# Histone H5 (P02259), Gallus gallus

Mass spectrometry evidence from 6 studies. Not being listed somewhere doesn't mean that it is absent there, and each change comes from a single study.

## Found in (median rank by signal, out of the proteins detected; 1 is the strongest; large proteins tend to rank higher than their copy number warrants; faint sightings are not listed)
• breast muscle [#120 of 400 (1 study)]
• liver [#1400 of 5300 (1 study)]
• skeletal muscle [#690 of 1000 (1 study)]
• upper beak epithelium [#1000 of 1500 (1 study)]
• bursa of Fabricius (Gallus gallus with Reticuloendotheliosis virus) [#2200 of 5600 (1 study)]

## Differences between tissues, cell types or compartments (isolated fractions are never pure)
• Gallus gallus embryo cells; migrasomes (collagen) vs cell body: 4.1x higher (n=3)